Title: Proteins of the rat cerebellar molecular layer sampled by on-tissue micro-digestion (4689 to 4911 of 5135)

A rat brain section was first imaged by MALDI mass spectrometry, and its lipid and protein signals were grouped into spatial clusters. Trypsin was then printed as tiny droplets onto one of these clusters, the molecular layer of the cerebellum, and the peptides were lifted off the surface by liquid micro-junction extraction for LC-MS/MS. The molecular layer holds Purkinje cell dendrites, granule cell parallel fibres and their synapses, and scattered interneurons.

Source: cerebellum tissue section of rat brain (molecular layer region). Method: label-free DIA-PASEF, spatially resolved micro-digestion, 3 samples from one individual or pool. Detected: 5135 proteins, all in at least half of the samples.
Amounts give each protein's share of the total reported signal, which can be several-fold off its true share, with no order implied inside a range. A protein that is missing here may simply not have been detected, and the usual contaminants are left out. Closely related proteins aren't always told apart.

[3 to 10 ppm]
Alpha-aminoadipic semialdehyde synthase, mitochondrial (Aass); ATP-binding cassette sub-family B member 6 (Abcb6); ATP-binding cassette sub-family C member 8 (Abcc8); ATP-binding cassette, subfamily G (WHITE), member 3-like 4 (Abcg3l2); Alpha/beta hydrolase domain-containing protein 17B (Abhd17b); 1-acylglycerol-3-phosphate O-acyltransferase ABHD5 (Abhd5); Arf-GAP with coiled-coil, ANK repeat and PH domain-containing protein (Acap3); A-kinase anchor protein 5 (Akap5); AKT-interacting protein (Aktip); Angel homolog 2 (Angel2); Ankyrin repeat domain 44 (Ankrd44); Anoctamin (Ano6); Amyloid beta precursor protein binding family B member 2 (Apbb2); Rho GTPase-activating protein 17 (Arhgap17).
Rho guanine nucleotide exchange factor 26 (Arhgef26); Rho guanine nucleotide exchange factor 4 (Arhgef4); Arl6ip1; Armadillo-like helical domain containing 3 (Armh3); Asphd1; Probable phospholipid-transporting ATPase IIB (Atp9b); Biglycan (Bgn); BCL2 interacting protein 3 (Bnip3); Bcl-2-related ovarian killer protein (Bok); Complement C5 (C5); Coiled-coil domain containing 28A (Ccdc28a); Cyclin T1 (Predicted) (Ccnt1); Cyclin Y-like 1 (Ccnyl1); Cct6a-ps7.
Cell division cycle protein 27 homolog (Cdc27); Cadherin-10 (Cdh10); Cadherin-12 (Cdh12); Cyclin-dependent kinase 5 activator (Cdk5r2); C-type lectin domain family 2 member L (Clec2l); CCR4-NOT transcription complex subunit 11 (Cnot11); Conserved oligomeric Golgi complex subunit 4 (Cog4); Coilin (Coil); Collagen type IV alpha 2 chain (Col4a2); COMM domain containing 4 (Commd4); COMM domain containing 9 (Commd9); Carboxypeptidase D (Cpd); Carboxypeptidase N subunit 2 (Cpn2); Cleavage and polyadenylation specificity factor subunit 2 (Cpsf2).
Ceramide-1-phosphate transfer protein (Cptp); Cytoplasmic tRNA 2-thiolation protein 2 (Ctu2); RNA helicase (Ddx3y); DENN domain containing 1A (Dennd1a); DENN domain containing 4C (Dennd4c); RNA helicase (Dhx57); Rho GTPase-activating protein 7 (Dlc1); DnaJ heat shock protein family (Hsp40) member B5 (Dnajb5); Dedicator of cytokinesis 11 (Dock11); 2-(3-amino-3-carboxypropyl)histidine synthase subunit 2 (Dph2); diphthine methyl ester synthase (Dph5); E3 ubiquitin-protein ligase (Dtx3l); Segment polarity protein dishevelled homolog DVL-1 (Dvl1); Dishevelled segment polarity protein 3 (Dvl3).
EBNA1 binding protein 2 (Ebna1bp2); endothelin-converting enzyme 1 (Ece2); Enoyl Coenzyme A hydratase domain containing 2 (Predicted), isoform CRA_a (Echdc2); Translation initiation factor eIF2B subunit alpha (Eif2b1); Cytosolic endo-beta-N-acetylglucosaminidase (Engase); Ectonucleoside triphosphate diphosphohydrolase 5 (Entpd5); Band 4.1-like protein 5 (Epb41l5); Ectopic P-granules 5 autophagy tethering factor (Epg5); receptor protein-tyrosine kinase (Epha4); Ecotropic viral integration site 2A (Evi2a); Ecotropic viral integration site 5 (Evi5); Exosome complex component RRP41 (Exosc4); Coagulation factor XIII A chain (F13a1); Family with sequence similarity 114, member A1 (Fam114a1).
Family with sequence similarity 13, member C (Fam13c); F-box only protein 30 (Fbxo30); Tyrosine-protein kinase Fer (Fer); Similar to cDNA sequence BC032204 (Predicted) (Fermt3); Focadhesin (Focad); FERM domain containing 4A (Frmd4a); Alpha-(1,6)-fucosyltransferase (Fut8); Gamma-aminobutyric acid receptor subunit beta-1 (Gabrb1); Glycine C-acetyltransferase (Gcat); GRIP and coiled-coil domain-containing protein 2 (Gcc2); Gap junction protein (Gjc3); GDP-mannose 4,6 dehydratase (Gmds); Guanine nucleotide-binding protein subunit gamma (Gng5); Guanine nucleotide-binding protein G(I)/G(S)/G(O) subunit gamma-7 (Gng7).
GPN-loop GTPase (Gpn1); Glutamate receptor ionotropic, kainate 2 (Grik2); G protein-coupled receptor kinase 6 (Grk6); Gstm2; Guanylate cyclase soluble subunit alpha-1 (Gucy1a1); Guanosine-3',5'-bis(diphosphate) 3'-pyrophosphohydrolase MESH1 (Hddc3); Headcase homolog (Drosophila) (Predicted) (Heca); Hedgehog acyltransferase-like (Hhatl); Intraflagellar transport protein 81 homolog (Ift81); Cation-independent mannose-6-phosphate receptor (Igf2r); Insulin-like growth factor-binding protein 7 (Igfbp7); Igh-6 protein (Igh-6); Inosine-5'-monophosphate dehydrogenase 1 (Impdh1); Inhibitor of carbonic anhydrase (Inhca).
Phosphatidylinositol polyphosphate 5-phosphatase type IV (Inpp5e); Immunity-related GTPase family M protein (Irgm); Inositol-trisphosphate 3-kinase B (Itpkb); Potassium voltage-gated channel subfamily A member 3 (Kcna3); Potassium channel tetramerization domain containing 2 (Kctd2); Kinase suppressor of ras 2 (Ksr2); La ribonucleoprotein 4B (Larp4b); Inner nuclear membrane protein Man1 (Lemd3); Hormone-sensitive lipase (Lipe); Leiomodin-1 (Lmod1); Similar to thyroid hormone receptor interactor 11 (LOC314393); phosphatidate phosphatase (Lpin1); Leucine-rich repeat and fibronectin type-III domain-containing protein 3 (Lrfn3); Lipolysis-stimulated lipoprotein receptor (Lsr).
E3 ubiquitin-protein transferase MAEA (Maea); Microtubule-associated protein 7 (Map7); C-Jun-amino-terminal kinase-interacting protein 1 (Mapk8ip1); Mbd2; Cell surface glycoprotein MUC18 (Mcam); Germinal-center associated nuclear protein (Mcm3ap); Mediator of RNA polymerase II transcription subunit 24 (Med24); Major facilitator superfamily domain-containing protein 6 (Mfsd6); Mid1-interacting protein 1 (Mid1ip1); RING-type E3 ubiquitin transferase (Mid2); Multimerin 2 (Mmrn2); Myelin-oligodendrocyte glycoprotein (Mog); Mortality factor 4-like protein 1 (Morf4l1); Motile sperm domain-containing protein 2 (Mospd2).
Mitochondrial ribosomal protein L39 (Mrpl39); Large ribosomal subunit protein uL29m (Mrpl47); RNA-binding protein Musashi homolog 1 (Msi1); NADH-ubiquinone oxidoreductase chain 1 (Mt-nd1); NADH-ubiquinone oxidoreductase chain 4 (Mt-nd4); Microtubule crosslinking factor 1 (Mtcl1); Methionyl-tRNA formyltransferase, mitochondrial (Mtfmt); C3 and PZP-like, alpha-2-macroglobulin domain containing 8 (Mug6); Nuclear receptor co-repressor 2 (Ncor2); Nelfe; Ninjurin-2 (Ninj2); Nucleolar protein 1 (Nop2); non-specific serine/threonine protein kinase (Nrk); NMDA receptor synaptonuclear signaling and neuronal migration factor (Nsmf).
Nuclear pore complex protein Nup133 (Nup133); Oxysterol-binding protein (Osbpl3); Platelet-activating factor acetylhydrolase 2, cytoplasmic (Pafah2); Protein PALS1 (Pals1); Partitioning defective 3 homolog (Pard3); Polybromo 1 (Pbrm1); Protocadherin 10 (Pcdh10); Protocadherin 17 (Pcdh17); Protocadherin 7, isoform CRA_b (Pcdh7); Myomegalin (Pde4dip); Phosphodiesterase (Pde8a); Peroxisomal biogenesis factor 11 beta (Pex11b); Peroxisomal ATPase PEX6 (Pex6); Phosphatase and actin regulator 3 (Phactr3).
GPI-anchor transamidase (Pigk); Phosphatidylinositol 4,5-bisphosphate 3-kinase catalytic subunit alpha isoform (Pik3ca); Phospholipase D1 (Pld1); Phospholipase (Pld2); ADP-ribosylation factor-like 12 (Predicted) (Plxdc1); Podocalyxin-like 2 (Podxl2); Protein O-glucosyltransferase 3 (Poglut3); Peptidyl-prolyl cis-trans isomerase (Ppil4); Serine/threonine-protein phosphatase 1 regulatory subunit 10 (Ppp1r10); SMEK homolog 1 (Ppp4r3a); Protein arginine N-methyltransferase 3 (Prmt3); PH and SEC7 domain-containing protein 1 (Psd); Phosphatidylserine synthase 1 (Ptdss1); R3H domain and coiled-coil containing 1 (R3hcc1).
Ras association domain-containing protein 2 (Rassf2); RCC1 and BTB domain containing protein 1 (Rcbtb1); Cytochrome c oxidase assembly protein COX16 homolog, mitochondrial (rCG_20872); RCSD domain containing 1 (Rcsd1); Regucalcin (Rgn); Regulator of G-protein signaling 10 (Rgs10); RNA helicase (Rig1); GTP-binding protein Rit2 (Rit2); mRNA-capping enzyme (Rngtt); Ribonucleoside-diphosphate reductase (Rrm1); Arginine/serine-rich coiled-coil protein 2 (Rsrc2); RUN domain-containing protein 3B (Rundc3b); Protein Smaug homolog 1 (Samd4a); 45 kDa calcium-binding protein (Sdf4).
Semaphorin-6D (Sema6d); Leukocyte elastase inhibitor A (Serpinb1a); SH3 domain-binding protein 1 (Sh3bp1); SH3 and PX domains 2B (Sh3pxd2b); Sedoheptulokinase (Shpk); Electrogenic aspartate/glutamate antiporter SLC25A13, mitochondrial (Slc25a13); Solute carrier family 25, member 27 (Slc25a27); Solute carrier family 7 (Cationic amino acid transporter, y+ system), member 10, isoform CRA_b (Slc7a10); Sodium/calcium exchanger 3 (Slc8a3); VPS10 domain-containing receptor SorCS2 (Sorcs2); Spermatogenesis associated, serine-rich 2 (Spats2); Spry2; RCG49355 (Spry4); Steroid receptor RNA activator 1 (Sra1).
Stathmin-3 (Stmn3); Syntaxin-18 (Stx18); Syntaxin-2 (Stx2); TBC1 domain family member 5 (Tbc1d5); Testis development-related protein (Tdrp); Telomere length regulation protein TEL2 homolog (Telo2); Transforming growth factor beta-1-induced transcript 1 protein (Tgfb1i1); Transmembrane 9 superfamily member (Tm9sf3); Tmem167a; Transmembrane protein 245 (Tmem245); Transmembrane protein 68 (Predicted) (Tmem68); Thymosin beta (Tmsb15b2); Tumor protein p53 binding protein, 2 (Tp53bp2); Tsc22d3.
Tyrosine-protein kinase receptor TYRO3 (Tyro3); Splicing factor U2AF subunit (U2af2); UDP-N-acetylglucosamine pyrophosphorylase 1 (Uap1); Serine/threonine-protein kinase ULK3 (Ulk3); Uros; Ubiquitin carboxyl-terminal hydrolase 11 (Usp11); von Hippel-Lindau disease tumor suppressor (Vhl); Wiskott-Aldrich syndrome protein family member (Wasf2); Wolframin (Wfs1); Ubiquitin thioesterase OTU1 (Yod1); AN1-type zinc finger protein 2B (Zfand2b); Zinc finger RNA binding protein 2 (Zfr2); Zonula occludens 2 protein (ZO-2).